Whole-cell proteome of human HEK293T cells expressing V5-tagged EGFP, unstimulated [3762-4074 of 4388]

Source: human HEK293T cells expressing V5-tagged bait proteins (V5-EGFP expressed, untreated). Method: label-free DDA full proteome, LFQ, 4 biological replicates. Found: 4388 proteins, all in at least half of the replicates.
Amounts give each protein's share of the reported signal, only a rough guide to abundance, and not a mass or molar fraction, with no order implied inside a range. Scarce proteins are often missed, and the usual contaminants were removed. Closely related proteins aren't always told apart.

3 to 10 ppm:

| Gene | Protein name |
| --- | --- |
| AAGAB | Alpha- and gamma-adaptin-binding protein p34 |
| ABCC4 | ATP-binding cassette sub-family C member 4 |
| ABHD11 | sn-1-specific diacylglycerol lipase ABHD11 |
| ACAD8 | Isobutyryl-CoA dehydrogenase, mitochondrial |
| ACP6 | Lysophosphatidic acid phosphatase type 6 |
| ACSS1 | Acetyl-coenzyme A synthetase 2-like, mitochondrial |
| ACTR5 | Actin-related protein 5 |
| ACTR6 | Actin-related protein 6 |
| AFG2B | ATPase family gene 2 protein homolog B |
| AGO2 | Protein argonaute-2 |
| AGPAT1 | 1-acyl-sn-glycerol-3-phosphate acyltransferase alpha |
| AGTPBP1 | Cytosolic carboxypeptidase 1 |
| AIDA | Axin interactor, dorsalization-associated protein |
| AKAP9 | A-kinase anchor protein 9 |
| AKT1 | RAC-alpha serine/threonine-protein kinase |
| ALG10/ALG10B | Dol-P-Glc:Glc(2)Man(9)GlcNAc(2)-PP-Dol alpha-1,2-glucosyltransferase |
| ALG9 | Alpha-1,2-mannosyltransferase ALG9 |
| ANKRD28 | Serine/threonine-protein phosphatase 6 regulatory ankyrin repeat subunit A |
| AP1S1 | AP-1 complex subunit sigma-1A |
| APBB1 | Amyloid beta precursor protein binding family B member 1 |
| ARFGEF1 | Brefeldin A-inhibited guanine nucleotide-exchange protein 1 |
| ARMC10 | Armadillo repeat-containing protein 10 |
| ARMC8 | Armadillo repeat-containing protein 8 |
| ARMC9 | LisH domain-containing protein ARMC9 |
| ARPIN | Arpin |
| ARPP19 | cAMP-regulated phosphoprotein 19 |
| ATG4B | Cysteine protease ATG4B |
| ATG9A | Autophagy-related protein 9A |
| ATPAF2 | ATP synthase mitochondrial F1 complex assembly factor 2 |
| B3GAT3 | Galactosylgalactosylxylosylprotein 3-beta-glucuronosyltransferase 3 |
| BAG5 | BAG family molecular chaperone regulator 5 |
| BCR | Breakpoint cluster region protein |
| BRAP | BRCA1-associated protein |
| BRD8 | Bromodomain-containing protein 8 |
| BUB1B | Mitotic checkpoint serine/threonine-protein kinase BUB1 beta |
| C19orf25 | UPF0449 protein C19orf25 |
| C1orf174 | UPF0688 protein C1orf174 |
| C1orf52 | UPF0690 protein C1orf52 |
| CAAP1 | Caspase activity and apoptosis inhibitor 1 |
| CAMK2G | Calcium/calmodulin-dependent protein kinase type II subunit gamma |
| CAMSAP2 | Calmodulin-regulated spectrin-associated protein 2 |
| CBL | E3 ubiquitin-protein ligase CBL |
| CCDC85C | Coiled-coil domain-containing protein 85C |
| CCNH | Cyclin-H |
| CCZ1/CCZ1B | Vacuolar fusion protein CCZ1 homolog |
| CENPH | Centromere protein H |
| CEP97 | Centrosomal protein of 97 kDa |
| CEPT1 | Choline/ethanolaminephosphotransferase 1 |
| CERS1 | Ceramide synthase 1 |
| CERT1 | Ceramide transfer protein |
| CHAC2 | Glutathione-specific gamma-glutamylcyclotransferase 2 |
| CHEK2 | Serine/threonine-protein kinase Chk2 |
| CHMP7 | Charged multivesicular body protein 7 |
| CLCN7 | H(+)/Cl(-) exchange transporter 7 |
| CNOT8 | CCR4-NOT transcription complex subunit 8 |
| COG1 | Conserved oligomeric Golgi complex subunit 1 |
| COG6 | Conserved oligomeric Golgi complex subunit 6 |
| CSNK1G3 | Casein kinase I isoform gamma-3 |
| CTTNBP2NL | CTTNBP2 N-terminal-like protein |
| DHODH | Dihydroorotate dehydrogenase (quinone), mitochondrial |
| DNAJC21 | DnaJ homolog subfamily C member 21 |
| DNMT3A | DNA (cytosine-5)-methyltransferase 3A |
| DPYSL4 | Dihydropyrimidinase-related protein 4 |
| DSCC1 | Sister chromatid cohesion protein DCC1 |
| DTNA | Dystrobrevin alpha |
| DUS1L | tRNA-dihydrouridine(16/17) synthase [NAD(P)(+)]-like |
| DUSP12 | Dual specificity protein phosphatase 12 |
| DYNC2LI1 | Cytoplasmic dynein 2 light intermediate chain 1 |
| EAPP | E2F-associated phosphoprotein |
| ECD | Protein ecdysoneless homolog |
| ECT2 | Protein ECT2 |
| EDEM3 | ER degradation-enhancing alpha-mannosidase-like protein 3 |
| EIF4EBP2 | Eukaryotic translation initiation factor 4E-binding protein 2 |
| ELL | RNA polymerase II elongation factor ELL |
| ELMO2 | Engulfment and cell motility protein 2 |
| EMC10 | ER membrane protein complex subunit 10 |
| ENO3 | Beta-enolase |
| ENPP1 | Ectonucleotide pyrophosphatase/phosphodiesterase family member 1 |
| ENPP4 | Bis(5'-adenosyl)-triphosphatase ENPP4 |
| ERGIC3 | Endoplasmic reticulum-Golgi intermediate compartment protein 3 |
| ERMP1 | Endoplasmic reticulum metallopeptidase 1 |
| ESS2 | Splicing factor ESS-2 homolog |
| FKBP7 | Peptidyl-prolyl cis-trans isomerase FKBP7 |
| GATC | Glutamyl-tRNA(Gln) amidotransferase subunit C, mitochondrial |
| GCSH | Glycine cleavage system H protein, mitochondrial |
| GET1 | Guided entry of tail-anchored proteins factor 1 |
| GMNN | Geminin |
| GMPR2 | GMP reductase 2 |
| GON7 | EKC/KEOPS complex subunit GON7 |
| GPAT4 | Glycerol-3-phosphate acyltransferase 4 |
| GPATCH11 | G patch domain-containing protein 11 |
| GPRASP2 | G-protein coupled receptor-associated sorting protein 2 |
| GTF2H3 | General transcription factor IIH subunit 3 |
| GUF1 | Translation factor GUF1, mitochondrial |
| HAUS8 | HAUS augmin-like complex subunit 8 |
| HEATR5B | HEAT repeat-containing protein 5B |
| HERC2 | E3 ubiquitin-protein ligase HERC2 |
| HMCES | Abasic site processing protein HMCES |
| HOXA13 | Homeobox protein Hox-A13 |
| IFIT5 | Interferon-induced protein with tetratricopeptide repeats 5 |
| IFRD1 | Interferon-related developmental regulator 1 |
| IFRD2 | Interferon-related developmental regulator 2 |
| INPPL1 | Phosphatidylinositol 3,4,5-trisphosphate 5-phosphatase 2 |
| INTS10 | Integrator complex subunit 10 |
| IQCB1 | IQ calmodulin-binding motif-containing protein 1 |
| ISOC2 | Isochorismatase domain-containing protein 2 |
| ITGA2 | Integrin alpha-2 |
| ITPR2 | Inositol 1,4,5-trisphosphate-gated calcium channel ITPR2 |
| JUN | Transcription factor Jun |
| KAT2A | Histone acetyltransferase KAT2A |
| KATNA1 | Katanin p60 ATPase-containing subunit A1 |
| KIF1B | Kinesin-like protein KIF1B |
| KLF16 | Krueppel-like factor 16 |
| LAMTOR2 | Ragulator complex protein LAMTOR2 |
| LATS1 | Serine/threonine-protein kinase LATS1 |
| LCMT1 | Leucine carboxyl methyltransferase 1 |
| LCOR | Ligand-dependent corepressor |
| LMAN2L | VIP36-like protein |
| LMF2 | Lipase maturation factor 2 |
| LPCAT2 | Lysophosphatidylcholine acyltransferase 2 |
| LRATD2 | Protein LRATD2 |
| LRCH2 | Leucine-rich repeat and calponin homology domain-containing protein 2 |
| LRCH3 | DISP complex protein LRCH3 |
| LRP1 | Prolow-density lipoprotein receptor-related protein 1 |
| LRRC1 | Leucine-rich repeat-containing protein 1 |
| LRRC8A | Volume-regulated anion channel subunit LRRC8A |
| LRRC8C | Volume-regulated anion channel subunit LRRC8C |
| LSR | Lipolysis-stimulated lipoprotein receptor |
| M6PR | Cation-dependent mannose-6-phosphate receptor |
| MAD2L2 | Mitotic spindle assembly checkpoint protein MAD2B |
| MAP3K7 | Mitogen-activated protein kinase kinase kinase 7 |
| MAPK9 | Mitogen-activated protein kinase 9 |
| MAU2 | MAU2 chromatid cohesion factor homolog |
| MCCC1 | Methylcrotonoyl-CoA carboxylase subunit alpha, mitochondrial |
| MCM10 | Protein MCM10 homolog |
| MEAK7 | MTOR-associated protein MEAK7 |
| MED16 | Mediator of RNA polymerase II transcription subunit 16 |
| MED25 | Mediator of RNA polymerase II transcription subunit 25 |
| MED27 | Mediator of RNA polymerase II transcription subunit 27 |
| METTL5 | rRNA N(6)-adenosine-methyltransferase METTL5 |
| MIB1 | E3 ubiquitin-protein ligase MIB1 |
| MIEN1 | Migration and invasion enhancer 1 |
| MIOS | GATOR2 complex protein MIOS |
| MLST8 | Target of rapamycin complex subunit LST8 |
| MMACHC | Cyanocobalamin reductase / alkylcobalamin dealkylase |
| MNAT1 | CDK-activating kinase assembly factor MAT1 |
| MORC3 | MORC family CW-type zinc finger protein 3 |
| MRPL34 | Large ribosomal subunit protein bL34m |
| MTG1 | Mitochondrial ribosome-associated GTPase 1 |
| MTIF2 | Translation initiation factor IF-2, mitochondrial |
| MTIF3 | Translation initiation factor IF-3, mitochondrial |
| MVD | Diphosphomevalonate decarboxylase |
| MYO18A | Unconventional myosin-XVIIIa |
| MYO1E | Unconventional myosin-Ie |
| NAA20 | N-alpha-acetyltransferase 20 |
| NACC1 | Nucleus accumbens-associated protein 1 |
| NAT14 | Probable N-acetyltransferase 14 |
| NCAPH2 | Condensin-2 complex subunit H2 |
| NCEH1 | Neutral cholesterol ester hydrolase 1 |
| NDUFA4 | Cytochrome c oxidase subunit NDUFA4 |
| NECTIN2 | Nectin-2 |
| NF2 | Merlin |
| NFKB1 | Nuclear factor NF-kappa-B p105 subunit |
| NHERF2 | Na(+)/H(+) exchange regulatory cofactor NHE-RF2 |
| NOA1 | Nitric oxide-associated protein 1 |
| NOMO1 | BOS complex subunit NOMO1 |
| NOTCH2 | Neurogenic locus notch homolog protein 2 |
| NSD1 | Histone-lysine N-methyltransferase, H3 lysine-36 specific |
| NSD3 | Histone-lysine N-methyltransferase NSD3 |
| NSMCE1 | Non-structural maintenance of chromosomes element 1 homolog |
| NSMCE3 | Non-structural maintenance of chromosomes element 3 homolog |
| NSRP1 | Nuclear speckle splicing regulatory protein 1 |
| NUDT12 | NAD-capped RNA hydrolase NUDT12 |
| OIP5 | Protein Mis18-beta |
| OMA1 | Metalloendopeptidase OMA1, mitochondrial |
| OSGEPL1 | tRNA N6-adenosine threonylcarbamoyltransferase, mitochondrial |
| OSTF1 | Osteoclast-stimulating factor 1 |
| OTUD4 | OTU domain-containing protein 4 |
| OVCA2 | Esterase OVCA2 |
| PALLD | Palladin |
| PARG | Poly(ADP-ribose) glycohydrolase |
| PARS2 | Probable proline--tRNA ligase, mitochondrial |
| PAXX | Protein PAXX |
| PCCA | Propionyl-CoA carboxylase alpha chain, mitochondrial |
| PDCL | Phosducin-like protein |
| PDK1 | [Pyruvate dehydrogenase (acetyl-transferring)] kinase isozyme 1, mitochondrial |
| PDPK1/PDPK2P | 3-phosphoinositide-dependent protein kinase 1 |
| PEX1 | Peroxisomal ATPase PEX1 |
| PEX16 | Peroxisomal membrane protein PEX16 |
| PIGU | GPI-anchor transamidase component PIGU |
| PIP4K2A | Phosphatidylinositol 5-phosphate 4-kinase type-2 alpha |
| PKP2 | Plakophilin-2 |
| POGLUT2 | Protein O-glucosyltransferase 2 |
| POMGNT2 | Protein O-linked-mannose beta-1,4-N-acetylglucosaminyltransferase 2 |
| POU3F2 | POU domain, class 3, transcription factor 2 |
| PPCS | Phosphopantothenate--cysteine ligase |
| PPP2R5C | Serine/threonine-protein phosphatase 2A 56 kDa regulatory subunit gamma isoform |
| PRPF18 | Pre-mRNA-splicing factor 18 |
| PSMG4 | Proteasome assembly chaperone 4 |
| PTER | N-acetyltaurine hydrolase |
| PTGR3 | Prostaglandin reductase 3 |
| PTPN23 | Tyrosine-protein phosphatase non-receptor type 23 |
| PTPN9 | Tyrosine-protein phosphatase non-receptor type 9 |
| PTS | 6-pyruvoyl tetrahydrobiopterin synthase |
| QPCTL | Glutaminyl-peptide cyclotransferase-like protein |
| QSER1 | Glutamine and serine-rich protein 1 |
| RAB32 | Ras-related protein Rab-32 |
| RAB3D | Ras-related protein Rab-3D |
| RABGAP1L | Rab GTPase-activating protein 1-like |
| RAD54L2 | Helicase ARIP4 |
| RAI1 | Retinoic acid-induced protein 1 |
| RALBP1 | RalA-binding protein 1 |
| RAPGEF6 | Rap guanine nucleotide exchange factor 6 |
| RDH10 | Retinol dehydrogenase 10 |
| RECQL5 | ATP-dependent DNA helicase Q5 |
| REPIN1 | DNA-binding protein REPIN1 |
| RFX5 | DNA-binding protein RFX5 |
| RIOK2 | Serine/threonine-protein kinase RIO2 |
| RLF | Zinc finger protein Rlf |
| RMND1 | Required for meiotic nuclear division protein 1 homolog |
| RNGTT | mRNA-capping enzyme |
| RPAP2 | Putative RNA polymerase II subunit B1 CTD phosphatase RPAP2 |
| SALL2 | Sal-like protein 2 |
| SAR1B | Small COPII coat GTPase SAR1B |
| SELENOF | Selenoprotein F |
| SEPHS2 | Selenide, water dikinase 2 |
| SERF2 | Small EDRK-rich factor 2 |
| SFXN4 | Sideroflexin-4 |
| SGTB | Small glutamine-rich tetratricopeptide repeat-containing protein beta |
| SH3PXD2B | SH3 and PX domain-containing protein 2B |
| SHPRH | E3 ubiquitin-protein ligase SHPRH |
| SIRT3 | NAD-dependent protein deacetylase sirtuin-3, mitochondrial |
| SIRT5 | NAD-dependent protein deacylase sirtuin-5, mitochondrial |
| SKP2 | S-phase kinase-associated protein 2 |
| SLC25A15 | Mitochondrial ornithine transporter 1 |
| SLC2A1 | Solute carrier family 2, facilitated glucose transporter member 1 |
| SLC35F2 | Solute carrier family 35 member F2 |
| SLC39A10 | Zinc transporter ZIP10 |
| SLC39A6 | Zinc transporter ZIP6 |
| SLC39A7 | Zinc transporter SLC39A7 |
| SLC44A1 | Choline transporter-like protein 1 |
| SLMAP | Sarcolemmal membrane-associated protein |
| SMAD4 | Mothers against decapentaplegic homolog 4 |
| SMAP1 | Stromal membrane-associated protein 1 |
| SMG8 | Nonsense-mediated mRNA decay factor SMG8 |
| SMG9 | Nonsense-mediated mRNA decay factor SMG9 |
| SMS | Spermine synthase |
| SPAST | Spastin |
| SPNS1 | Protein spinster homolog 1 |
| SPOUT1 | 28S rRNA (uridine-N(3))-methyltransferase |
| SPRYD7 | SPRY domain-containing protein 7 |
| SRA1 | Steroid receptor RNA activator 1 |
| STAT5B/STAT5A | Signal transducer and activator of transcription 5B |
| STEAP3 | Metalloreductase STEAP3 |
| STX7 | Syntaxin-7 |
| SUDS3 | Sin3 histone deacetylase corepressor complex component SDS3 |
| TADA2B | Transcriptional adapter 2-beta |
| TADA3 | Transcriptional adapter 3 |
| TAF10 | Transcription initiation factor TFIID subunit 10 |
| TATDN1 | Deoxyribonuclease TATDN1 |
| TBP/TBPL2 | TATA-box-binding protein |
| TDP2 | Tyrosyl-DNA phosphodiesterase 2 |
| TDRKH | Tudor and KH domain-containing protein |
| THAP11 | THAP domain-containing protein 11 |
| TMEM160 | Transmembrane protein 160 |
| TMEM65 | Transmembrane protein 65 |
| TMLHE | Trimethyllysine dioxygenase, mitochondrial |
| TMUB1 | Transmembrane and ubiquitin-like domain-containing protein 1 |
| TNPO2 | Transportin-2 |
| TOMM7 | Mitochondrial import receptor subunit TOM7 homolog |
| TOP3A | DNA topoisomerase 3-alpha |
| TOR1B | Torsin-1B |
| TPMT | Thiopurine S-methyltransferase |
| TRIAP1 | TP53-regulated inhibitor of apoptosis 1 |
| TTI2 | TELO2-interacting protein 2 |
| TUBGCP4 | Gamma-tubulin complex component 4 |
| UBE2Z | Ubiquitin-conjugating enzyme E2 Z |
| UBL7 | Ubiquitin-like protein 7 |
| UGT8 | 2-hydroxyacylsphingosine 1-beta-galactosyltransferase |
| UNC119B | Protein unc-119 homolog B |
| URI1 | Unconventional prefoldin RPB5 interactor 1 |
| URM1 | Ubiquitin-related modifier 1 |
| USP11 | Ubiquitin carboxyl-terminal hydrolase 11 |
| VASP | Vasodilator-stimulated phosphoprotein |
| VCPIP1 | Deubiquitinating protein VCPIP1 |
| VMA22 | Vacuolar ATPase assembly protein VMA22 |
| VPS26C | Vacuolar protein sorting-associated protein 26C |
| VPS28 | Vacuolar protein sorting-associated protein 28 homolog |
| VPS37B | Vacuolar protein sorting-associated protein 37B |
| VPS50 | Syndetin |
| VRK2 | Serine/threonine-protein kinase VRK2 |
| VTI1B | Vesicle transport through interaction with t-SNAREs homolog 1B |
| WAC | WW domain-containing adapter protein with coiled-coil |
| WDR4 | tRNA (guanine-N(7)-)-methyltransferase non-catalytic subunit WDR4 |
| WDR45B | WD repeat domain phosphoinositide-interacting protein 3 |
| WDR54 | WD repeat-containing protein 54 |
| WDR76 | WD repeat-containing protein 76 |
| WDR91 | WD repeat-containing protein 91 |
| WRAP53 | Telomerase Cajal body protein 1 |
| XPO4 | Exportin-4 |
| YOD1 | Ubiquitin thioesterase OTU1 |
| ZC3H7A | Zinc finger CCCH domain-containing protein 7A |
| ZC3H7B | Zinc finger CCCH domain-containing protein 7B |
| ZCCHC3 | Zinc finger CCHC domain-containing protein 3 |
| ZFHX4 | Zinc finger homeobox protein 4 |
| ZIC2 | Zinc finger protein ZIC 2 |
| ZMYM2 | Zinc finger MYM-type protein 2 |
| ZNF146 | Zinc finger protein OZF |
| ZNF281 | Zinc finger protein 281 |
| ZNF444 | Zinc finger protein 444 |
| ZNF48 | Zinc finger protein 48 |
| ZNG1B/ZNG1A/ZNG1E/… | Zinc-regulated GTPase metalloprotein activator 1B |
| ZNHIT6 | Box C/D snoRNA protein 1 |